# cytb-5.1 (Cytochrome b5 heme-binding domain-containing protein), Caenorhabditis elegans

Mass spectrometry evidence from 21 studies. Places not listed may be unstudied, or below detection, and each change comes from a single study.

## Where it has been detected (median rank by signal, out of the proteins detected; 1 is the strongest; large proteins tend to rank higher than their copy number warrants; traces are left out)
• intestine — rank 550 of 2100 (1 study)
• whole body — rank 1000 of 5100 (4 studies, 480 to 2000)
• larva — rank 900 of 3300 (1 study)
• young adult — rank 1200 of 5200 (2 studies, 1000 to 1300)
• whole organism — rank 1000 of 3800 (7 studies, 420 to 1300)
• dauer larva — rank 1000 of 3100 (1 study)
• whole worm — rank 880 of 1400 (1 study)
• whole animal — rank 3500 of 6000 (1 study)

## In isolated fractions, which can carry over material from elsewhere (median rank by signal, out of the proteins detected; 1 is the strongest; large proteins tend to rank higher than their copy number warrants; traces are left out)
• whole animal, polysomes — rank 390 of 2900 (1 study)
• whole-animal lysate, soluble fraction — rank 1200 of 4000 (1 study)

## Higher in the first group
• adult day 5 vs adult day 1, in single whole adult Caenorhabditis elegans worms: 1.7× (n=11)
• ufd-3 mutant vs wild type, in whole Caenorhabditis elegans worms: 3.2× (n=3)
• added Sip1 vs no added chaperone, in insoluble fraction of lysate from non-synchronized hsp-17 deletion Caenorhabditis elegans heated at 37 °C: 2.9× (n=4)
• daf-2(e1370) vs wild type, both at day 15 of adulthood, in whole adult C. elegans worms: 2.2× (n=4)

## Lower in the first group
• adult day 10 vs adult day 5, in single whole adult Caenorhabditis elegans worms: 2.6× (n=10)
• UV-B (60 mJ/cm2, 6 h) vs mock treatment, in whole L1 larvae of Caenorhabditis elegans (wild type N2): 2.2× (n=5)
• UV-B (60 mJ/cm2, 6 h) vs mock treatment, in whole L1 larvae of Caenorhabditis elegans lin-52(n771) mutants: 2.3× (n=5)
• day 6 vs day 0, wild type, in insoluble protein aggregates from Caenorhabditis elegans: 1.8× (n=3)
• adult day 12 vs adult day 2, both control RNAi, in whole adult Caenorhabditis elegans worms fed E. coli HT115: 1.5× (n=5)
• rpn-6 RNAi vs empty vector RNAi, in whole day 5 adult Caenorhabditis elegans worms: 2.9× (n=3)
• 200 µg/mL silica nanoparticles vs water mock control, in whole 4-day-old adult Caenorhabditis elegans EG1285 unc-47p::GFP GABAergic reporter worms: 2.1× (n=6)

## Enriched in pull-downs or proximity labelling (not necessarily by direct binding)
• TurboID::PRG-1 pull-down vs TurboID::PIE-1 3'UTR control, in TurboID proximity-labelling pull-downs from adult Caenorhabditis elegans: 4.3× (n=3)
• TurboID::NPP-14 pull-down vs TurboID::PIE-1 3'UTR control, in TurboID proximity-labelling pull-downs from adult Caenorhabditis elegans: 4.8× (n=3)

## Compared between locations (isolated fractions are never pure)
• gonad vs intestine, single-worm tissue, in Caenorhabditis elegans: 12× lower (n=6)
• gonad vs intestine, tissue pooled from five worms, in Caenorhabditis elegans: 66× lower (n=4)
• gonad vs intestine, in Caenorhabditis elegans: 59× lower (n=3)